## GFP-ALC1 interactome versus GFP in human U2OS ALC1-knockout cells

ALC1 (gene CHD1L) is a chromatin remodeler whose macrodomain binds poly(ADP-ribose), so it is recruited and activated when PARP1 or PARP2 modify chromatin. GFP-tagged wild-type ALC1 was stably re-expressed in ALC1-knockout U2OS cells and pulled down with GFP-binding beads, and the result compared with pull-downs of GFP alone.

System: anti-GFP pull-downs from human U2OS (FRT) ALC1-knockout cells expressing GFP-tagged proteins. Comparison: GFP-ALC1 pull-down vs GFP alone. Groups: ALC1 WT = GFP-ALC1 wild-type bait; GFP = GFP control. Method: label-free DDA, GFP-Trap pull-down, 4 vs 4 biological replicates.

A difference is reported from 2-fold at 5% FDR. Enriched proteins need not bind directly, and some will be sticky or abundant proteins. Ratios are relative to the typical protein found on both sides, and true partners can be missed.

Of 411 proteins compared, 22 were enriched.

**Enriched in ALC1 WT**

| Gene | Name | Fold | Replicates agreeing |
| --- | --- | --- | --- |
| CHD1L | Chromodomain-helicase-DNA-binding protein 1-like | 34000× | 4/4 |
| PARP1 | Poly [ADP-ribose] polymerase 1 | 21× | 4/4 |
| MACROH2A1 | Core histone macro-H2A.1 | 5.1× | 4/4 |
| TCOF1 | Treacle protein | 4.6× | 4/4 |
| H4C1 | Histone H4 | 3.7× | 4/4 |
| HDAC10 | Polyamine deacetylase HDAC10 | 3.3× | 4/4 |
| H2BC14/H2BC15/H2BC9/… | Histone H2B type 1-M | 3.2× | 4/4 |
| H3-7 | Histone H3-7 | 2.9× | 4/4 |
| H2AC21 | Histone H2A type 2-B | 2.9× | 4/4 |
| H2AC12/H2AC14/H2AJ/… | Histone H2A type 1-H | 2.8× | 4/4 |
| RPS13 | Small ribosomal subunit protein uS15 | 2.7× | 4/4 |
| SRSF7 | Serine/arginine-rich splicing factor 7 | 2.7× | 3/3 |
| SUPT16H | FACT complex subunit SPT16 | 2.5× | 4/4 |
| NOLC1 | Nucleolar and coiled-body phosphoprotein 1 | 2.5× | 4/4 |
| NCL | Nucleolin | 2.3× | 4/4 |
| HDAC6 | Protein deacetylase HDAC6 | 2.3× | 4/4 |
| HNRNPA1/HNRNPA1L2/HNRNPA1L3 | Heterogeneous nuclear ribonucleoprotein A1 | 2.1× | 4/4 |
| RBMX/RBMXL1 | RNA-binding motif protein, X chromosome | 2.1× | 4/4 |
| TRA2B | Transformer-2 protein homolog beta | 2.1× | 4/4 |
| SNRPA1 | U2 small nuclear ribonucleoprotein A' | 2.1× | 4/4 |

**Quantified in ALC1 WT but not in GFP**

| Gene | Protein name | Replicates detected |
| --- | --- | --- |
| PARP2 | Poly [ADP-ribose] polymerase 2 | 4/4 |
| CSNK2A1/CSNK2A3 | Casein kinase II subunit alpha | 4/4 |

PARP1 and PARP2, the enzymes that make the poly(ADP-ribose) ALC1 binds, co-purify with the bait, with PARP2 detected only in ALC1 pull-downs. Core histones, the macrodomain histone variant macroH2A1 and the FACT subunit SPT16 also come down, consistent with ALC1 engaging nucleosomes.